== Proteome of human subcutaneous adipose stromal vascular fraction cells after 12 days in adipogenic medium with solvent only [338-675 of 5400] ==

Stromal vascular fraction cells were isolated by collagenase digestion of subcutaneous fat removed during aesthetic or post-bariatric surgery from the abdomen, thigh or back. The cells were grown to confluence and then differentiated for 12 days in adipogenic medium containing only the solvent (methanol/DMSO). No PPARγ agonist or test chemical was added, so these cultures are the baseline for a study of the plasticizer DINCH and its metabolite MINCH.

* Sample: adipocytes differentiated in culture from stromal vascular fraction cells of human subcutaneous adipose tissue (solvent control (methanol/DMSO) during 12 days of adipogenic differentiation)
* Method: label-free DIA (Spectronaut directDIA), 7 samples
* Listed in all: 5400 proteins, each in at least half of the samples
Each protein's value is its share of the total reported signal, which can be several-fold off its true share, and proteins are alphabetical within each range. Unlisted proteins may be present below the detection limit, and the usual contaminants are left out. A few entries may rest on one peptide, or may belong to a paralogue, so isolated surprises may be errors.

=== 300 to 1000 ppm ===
Gene	Description
ABCC9	ATP-binding cassette sub-family C member 9
ACLY	ATP-citrate synthase
ACTR2	Actin-related protein 2
ADH1B	All-trans-retinol dehydrogenase [NAD(+)] ADH1B
AHCY	Adenosylhomocysteinase
AHCYL1	S-adenosylhomocysteine hydrolase-like protein 1
ALDH1L2	Mitochondrial 10-formyltetrahydrofolate dehydrogenase
ALDH2	Aldehyde dehydrogenase, mitochondrial
ANPEP	Aminopeptidase N
ANXA4	Annexin A4
AP2B1	AP-2 complex subunit beta
AP2M1	AP-2 complex subunit mu
APEX1	DNA repair nuclease/redox regulator APEX1
APMAP	Adipocyte plasma membrane-associated protein
ARHGAP1	Rho GTPase-activating protein 1
ARHGDIA	Rho GDP-dissociation inhibitor 1
ARL6IP5	PRA1 family protein 3
ARPC1B	Actin-related protein 2/3 complex subunit 1B
ARPC3	Actin-related protein 2/3 complex subunit 3
ASNS	Asparagine synthetase [glutamine-hydrolyzing]
ASS1	Argininosuccinate synthase
ATIC	Bifunctional purine biosynthesis protein ATIC
ATP1B3	Sodium/potassium-transporting ATPase subunit beta-3
BASP1	Brain acid soluble protein 1
BCAP31	B-cell receptor-associated protein 31
BLVRB	Flavin reductase (NADPH)
C4A	Complement C4-A
CACNG6	Voltage-dependent calcium channel gamma-6 subunit
CALM1	Calmodulin-1
CAPN1	Calpain-1 catalytic subunit
CAPN2	Calpain-2 catalytic subunit
CAPNS1	Calpain small subunit 1
CAPZA1	F-actin-capping protein subunit alpha-1
CAVIN3	Caveolae-associated protein 3
CBR1	Carbonyl reductase [NADPH] 1
CCT2	T-complex protein 1 subunit beta
CCT4	T-complex protein 1 subunit delta
CCT7	T-complex protein 1 subunit eta
CKAP5	Cytoskeleton-associated protein 5
CLTA	Clathrin light chain A
CMTM3	CKLF-like MARVEL transmembrane domain-containing protein 3
CNDP2	Cytosolic non-specific dipeptidase
COLGALT1	Procollagen galactosyltransferase 1
COPA	Coatomer subunit alpha
COPB1	Coatomer subunit beta
COPB2	Coatomer subunit beta'
CRIP1	Cysteine-rich protein 1
CRIP2	Cysteine-rich protein 2
CRTAP	Cartilage-associated protein
CS	Citrate synthase, mitochondrial
CSE1L	Exportin-2
CSRP1	Cysteine and glycine-rich protein 1
CSTB	Cystatin-B
CTNNA1	Catenin alpha-1
CTSL	Procathepsin L
CTTN	Src substrate cortactin
CYGB	Cytoglobin
DAD1	Dolichyl-diphosphooligosaccharide--protein glycosyltransferase subunit DAD1
DDX39B	Spliceosome RNA helicase DDX39B
DDX3X	ATP-dependent RNA helicase DDX3X
DDX5	Probable ATP-dependent RNA helicase DDX5
DLST	Dihydrolipoyllysine-residue succinyltransferase component of 2-oxoglutarate dehydrogenase complex, mitochondrial
EHD3	EH domain-containing protein 3
EIF2S1	Eukaryotic translation initiation factor 2 subunit 1
EIF3A	Eukaryotic translation initiation factor 3 subunit A
EIF3C	Eukaryotic translation initiation factor 3 subunit C
EIF3E	Eukaryotic translation initiation factor 3 subunit E
EIF4B	Eukaryotic translation initiation factor 4B
ELMO2	Engulfment and cell motility protein 2
ELOB	Elongin-B
ERP29	Endoplasmic reticulum resident protein 29
FABP4	Fatty acid-binding protein, adipocyte
FHL1	Four and a half LIM domains protein 1
FHL2	Four and a half LIM domains protein 2
FKBP1A	Peptidyl-prolyl cis-trans isomerase FKBP1A
FKBP2	Peptidyl-prolyl cis-trans isomerase FKBP2
FSCN1	Fascin
FTL	Ferritin light chain
FUBP1	Far upstream element-binding protein 1
FUBP3	Far upstream element-binding protein 3
FUS	RNA-binding protein FUS
GBE1	1,4-alpha-glucan-branching enzyme
GDI1	Rab GDP dissociation inhibitor alpha
GFPT1	Glutamine--fructose-6-phosphate aminotransferase [isomerizing] 1
GLO1	Lactoylglutathione lyase
GNAI1	Guanine nucleotide-binding protein G(i) subunit alpha-1
GNAI2	Guanine nucleotide-binding protein G(i) subunit alpha-2
GOT2	Aspartate aminotransferase, mitochondrial
GPNMB	Transmembrane glycoprotein NMB
GPX8	Probable glutathione peroxidase 8
H4C1	Histone H4
HADHA	Trifunctional enzyme subunit alpha, mitochondrial
HEBP2	Heme-binding protein 2
HECTD3	E3 ubiquitin-protein ligase HECTD3
HM13	Signal peptide peptidase
HNRNPA3	Heterogeneous nuclear ribonucleoprotein A3
HNRNPH1	Heterogeneous nuclear ribonucleoprotein H
HNRNPM	Heterogeneous nuclear ribonucleoprotein M
HNRNPR	Heterogeneous nuclear ribonucleoprotein R
HNRNPUL2	Heterogeneous nuclear ribonucleoprotein U-like protein 2
HSPE1	10 kDa heat shock protein, mitochondrial
IARS1	Isoleucine--tRNA ligase, cytoplasmic
IDH1	Isocitrate dehydrogenase [NADP] cytoplasmic
ILK	Scaffold protein ILK
IPO5	Importin-5
ITGA1	Integrin alpha-1
KHSRP	Far upstream element-binding protein 2
KRTCAP2	Dolichyl-diphosphooligosaccharide--protein glycosyltransferase subunit KCP2
KTN1	Kinectin
LGALS3	Galectin-3
LMO7	LIM domain only protein 7
LRP1	Prolow-density lipoprotein receptor-related protein 1
MAP1LC3B2	Microtubule-associated protein 1 light chain 3 beta 2
MAPK1	Mitogen-activated protein kinase 1
MAPRE1	Microtubule-associated protein RP/EB family member 1
MBNL1	Muscleblind-like protein 1
MDH1	Malate dehydrogenase, cytoplasmic
MGST1	Microsomal glutathione S-transferase 1
MGST2	Microsomal glutathione S-transferase 2
MIF	Macrophage migration inhibitory factor
MMP14	Matrix metalloproteinase-14
MYH11	Myosin-11
MYL9	Myosin regulatory light polypeptide 9
MYO1C	Unconventional myosin-Ic
NACA	Nascent polypeptide-associated complex subunit alpha, muscle-specific form
NAGK	N-acetyl-D-glucosamine kinase
NAMPT	Nicotinamide phosphoribosyltransferase
NAP1L1	Nucleosome assembly protein 1-like 1
NDRG1	Protein NDRG1
NLRP13	NACHT, LRR and PYD domains-containing protein 13
NSF	Vesicle-fusing ATPase
NT5E	5'-nucleotidase
NUTF2	Nuclear transport factor 2
P3H1	Prolyl 3-hydroxylase 1
PAFAH1B2	Platelet-activating factor acetylhydrolase IB subunit alpha2
PALM	Paralemmin-1
PCK2	Phosphoenolpyruvate carboxykinase [GTP], mitochondrial
PDCD6IP	Programmed cell death 6-interacting protein
PDGFRB	Platelet-derived growth factor receptor beta
PDLIM1	PDZ and LIM domain protein 1
PDLIM2	PDZ and LIM domain protein 2
PDLIM5	PDZ and LIM domain protein 5
PFKL	ATP-dependent 6-phosphofructokinase, liver type
PHB1	Prohibitin 1
PICALM	Phosphatidylinositol-binding clathrin assembly protein
PLIN3	Perilipin-3
PLOD2	Procollagen-lysine,2-oxoglutarate 5-dioxygenase 2
PLOD3	Multifunctional procollagen lysine hydroxylase and glycosyltransferase LH3
POSTN	Periostin
PPP2R1A	Serine/threonine-protein phosphatase 2A 65 kDa regulatory subunit A alpha isoform
PRKAR1A	cAMP-dependent protein kinase type I-alpha regulatory subunit
PRKDC	DNA-dependent protein kinase catalytic subunit
PSMA1	Proteasome subunit alpha type-1
PSMA3	Proteasome subunit alpha type-3
PSMA4	Proteasome subunit alpha type-4
PSMA6	Proteasome subunit alpha type-6
PSMB1	Proteasome subunit beta type-1
PSMC1	26S proteasome regulatory subunit 4
PSMD8	26S proteasome non-ATPase regulatory subunit 8
PTK7	Inactive tyrosine-protein kinase 7
PTMA	Prothymosin alpha
PYGM	Glycogen phosphorylase, muscle form
QARS1	Glutamine--tRNA ligase
RAB1B	Ras-related protein Rab-1B
RAB2A	Ras-related protein Rab-2A
RAB6A	Ras-related protein Rab-6A
RAB7A	Ras-related protein Rab-7a
RAD23B	UV excision repair protein RAD23 homolog B
RECQL	ATP-dependent DNA helicase Q1
RHOC	Rho-related GTP-binding protein RhoC
RPL10	Large ribosomal subunit protein uL16
RPL13A	Large ribosomal subunit protein uL13
RPL17	Large ribosomal subunit protein uL22
RPL18A	Large ribosomal subunit protein eL20
RPL23	Large ribosomal subunit protein uL14
RPL23A	Large ribosomal subunit protein uL23
RPL29	Large ribosomal subunit protein eL29
RPL31	Large ribosomal subunit protein eL31
RPL34	Large ribosomal subunit protein eL34
RPL36	Large ribosomal subunit protein eL36
RPL38	Large ribosomal subunit protein eL38
RPL9	Large ribosomal subunit protein uL6
RPN2	Dolichyl-diphosphooligosaccharide--protein glycosyltransferase subunit 2
RPS26	Small ribosomal subunit protein eS26
RPS27L	Ribosomal protein eS27-like
RPS6	Small ribosomal subunit protein eS6
RRAS	Ras-related protein R-Ras
RRBP1	Ribosome-binding protein 1
RTCB	RNA-splicing ligase RtcB homolog
S100A13	Protein S100-A13
S100A4	Protein S100-A4
SARS1	Serine--tRNA ligase, cytoplasmic
SEC11A	Signal peptidase complex catalytic subunit SEC11A
SEC22B	Vesicle-trafficking protein SEC22b
SEC23A	Protein transport protein Sec23A
SEC23B	Protein transport protein Sec23B
SEC61A1	Protein transport protein Sec61 subunit alpha isoform 1
SEPTIN11	Septin-11
SHMT2	Serine hydroxymethyltransferase, mitochondrial
SLC1A5	Neutral amino acid transporter B(0)
SLC25A24	Mitochondrial adenyl nucleotide antiporter SLC25A24
SLC25A3	Solute carrier family 25 member 3
SLC25A5	ADP/ATP translocase 2
SNX12	Sorting nexin-12
SNX3	Sorting nexin-3
SPTAN1	Spectrin alpha chain, non-erythrocytic 1
SRSF2	Serine/arginine-rich splicing factor 2
SSR1	Translocon-associated protein subunit alpha
ST13	Hsc70-interacting protein
STAT1	Signal transducer and activator of transcription 1-alpha/beta
STAT3	Signal transducer and activator of transcription 3
STT3A	Dolichyl-diphosphooligosaccharide--protein glycosyltransferase subunit STT3A
STT3B	Dolichyl-diphosphooligosaccharide--protein glycosyltransferase subunit STT3B
SUB1	Activated RNA polymerase II transcriptional coactivator p15
TCP1	T-complex protein 1 subunit alpha
TGFB1I1	Transforming growth factor beta-1-induced transcript 1 protein
TGM2	Protein-glutamine gamma-glutamyltransferase 2
TMED9	Transmembrane emp24 domain-containing protein 9
TMEM109	Voltage-gated monoatomic cation channel TMEM109
TMEM119	Transmembrane protein 119
TNS1	Tensin-1
TPM2	Tropomyosin beta chain
TPP1	Tripeptidyl-peptidase 1
TRAPPC5	Trafficking protein particle complex subunit 5
TRIM28	Transcription intermediary factor 1-beta
TUBB8	Tubulin beta-8 chain
TXNRD1	Thioredoxin reductase 1, cytoplasmic
USO1	General vesicular transport factor p115
VDAC2	Non-selective voltage-gated ion channel VDAC2
VPS35	Vacuolar protein sorting-associated protein 35
XRCC6	X-ray repair cross-complementing protein 6
YARS1	Tyrosine--tRNA ligase, cytoplasmic
YBX1	Y-box-binding protein 1

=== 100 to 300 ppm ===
Gene	Name
AKR1B1	Aldo-keto reductase family 1 member B1
AKR7A2	Aflatoxin B1 aldehyde reductase member 2
ALDH7A1	Alpha-aminoadipic semialdehyde dehydrogenase
AP2S1	AP-2 complex subunit sigma
ARCN1	Coatomer subunit delta
ARF6	ADP-ribosylation factor 6
ATL3	Atlastin-3
ATP2A2	Sarcoplasmic/endoplasmic reticulum calcium ATPase 2
ATP5MF	ATP synthase F(0) complex subunit f, mitochondrial
ATP5MG	ATP synthase F(0) complex subunit g, mitochondrial
ATP5PD	ATP synthase peripheral stalk subunit d, mitochondrial
CARS1	Cysteine--tRNA ligase, cytoplasmic
CD59	CD59 glycoprotein
CDC42	Cell division control protein 42 homolog
COPG1	Coatomer subunit gamma-1
CORO1C	Coronin-1C
COX5B	Cytochrome c oxidase subunit 5B, mitochondrial
CPQ	Carboxypeptidase Q
CYCS	Cytochrome c
DHX15	ATP-dependent RNA helicase DHX15
DHX9	ATP-dependent RNA helicase A
EHD4	EH domain-containing protein 4
EIF3F	Eukaryotic translation initiation factor 3 subunit F
EIF4G1	Eukaryotic translation initiation factor 4 gamma 1
EPRS1	Bifunctional glutamate/proline--tRNA ligase
EPS8	Epidermal growth factor receptor kinase substrate 8
ESYT1	Extended synaptotagmin-1
FAM114A1	Protein NOXP20
FAP	Prolyl endopeptidase FAP
FTH1	Ferritin heavy chain
FUCA1	Tissue alpha-L-fucosidase
GLB1	Beta-galactosidase
GLS	Glutaminase kidney isoform, mitochondrial
GSR	Glutathione reductase, mitochondrial
H1-0	Histone H1.0
HEXB	Beta-hexosaminidase subunit beta
HINT1	Adenosine 5'-monophosphoramidase HINT1
HSPB6	Heat shock protein beta-6
HUWE1	E3 ubiquitin-protein ligase HUWE1
ILF2	Interleukin enhancer-binding factor 2
ILF3	Interleukin enhancer-binding factor 3
IPO7	Importin-7
ITGAV	Integrin alpha-V
KRT18	Keratin, type I cytoskeletal 18
LIMA1	LIM domain and actin-binding protein 1
LMAN1	Protein ERGIC-53
LMAN2	Vesicular integral-membrane protein VIP36
MAP1A	Microtubule-associated protein 1A
MFGE8	Lactadherin
MTHFD1	C-1-tetrahydrofolate synthase, cytoplasmic
MYH14	Myosin-14
OTUB1	Ubiquitin thioesterase OTUB1
PARVA	Alpha-parvin
PFDN2	Prefoldin subunit 2
PFKP	ATP-dependent 6-phosphofructokinase, platelet type
PGLS	6-phosphogluconolactonase
PGRMC1	Membrane-associated progesterone receptor component 1
PLBD2	Putative phospholipase B-like 2
PLOD1	Procollagen-lysine,2-oxoglutarate 5-dioxygenase 1
PPP1CB	Serine/threonine-protein phosphatase PP1-beta catalytic subunit
PPP1CC	Serine/threonine-protein phosphatase PP1-gamma catalytic subunit
PPP1R12A	Protein phosphatase 1 regulatory subunit 12A
PRPS1	Ribose-phosphate pyrophosphokinase 1
PSMA7	Proteasome subunit alpha type-7
PSMB2	Proteasome subunit beta type-2
PSMC4	26S proteasome regulatory subunit 6B
PSMD1	26S proteasome non-ATPase regulatory subunit 1
PSMD6	26S proteasome non-ATPase regulatory subunit 6
PSME1	Proteasome activator complex subunit 1
PTBP1	Polypyrimidine tract-binding protein 1
PTGS1	Prostaglandin G/H synthase 1
PTMS	Parathymosin
PTX3	Pentraxin-related protein PTX3
PYGB	Glycogen phosphorylase, brain form
RAB11B	Ras-related protein Rab-11B
RAB5C	Ras-related protein Rab-5C
RARS1	Arginine--tRNA ligase, cytoplasmic
RCC2	Protein RCC2
RPLP2	Large ribosomal subunit protein P2
RPS10	Small ribosomal subunit protein eS10
RPS14	Small ribosomal subunit protein uS11
RPS21	Small ribosomal subunit protein eS21
RPS23	Small ribosomal subunit protein uS12
RPS28	Small ribosomal subunit protein eS28
RTN4	Reticulon-4
SCARB2	Lysosome membrane protein 2
SFXN3	Sideroflexin-3
SH3GL1	Endophilin-A2
SLC25A11	Mitochondrial 2-oxoglutarate/malate carrier protein
SNX9	Sorting nexin-9
SQOR	Sulfide:quinone oxidoreductase, mitochondrial
STOM	Stomatin
STX12	Syntaxin-12
TBCA	Tubulin-specific chaperone A
TMED10	Transmembrane emp24 domain-containing protein 10
TMX1	Thioredoxin-related transmembrane protein 1
TNC	Tenascin
TPT1	Translationally-controlled tumor protein
TXNDC17	Thioredoxin domain-containing protein 17
UBA2	SUMO-activating enzyme subunit 2
UBE2V2	Ubiquitin-conjugating enzyme E2 variant 2
USP5	Ubiquitin carboxyl-terminal hydrolase 5
VARS1	Valine--tRNA ligase
XRCC5	X-ray repair cross-complementing protein 5
YIPF4	Protein YIPF4